## CNDP2, Carnosine dipeptidase 2 in Macaca fascicularis [A0A2K5WQW4]

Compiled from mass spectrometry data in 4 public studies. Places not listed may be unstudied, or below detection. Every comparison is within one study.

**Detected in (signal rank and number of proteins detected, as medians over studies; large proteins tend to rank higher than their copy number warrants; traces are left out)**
spinal cord | #260 of 5200 (1 study)
cerebral cortex | #480 of 5300 (1 study)
liver | #670 of 4300 (1 study)
sperm | #640 of 1500 (1 study)

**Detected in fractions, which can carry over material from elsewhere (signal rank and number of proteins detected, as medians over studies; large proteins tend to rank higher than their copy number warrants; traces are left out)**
cerebral cortex, synaptosomes | #640 of 7900 (1 study)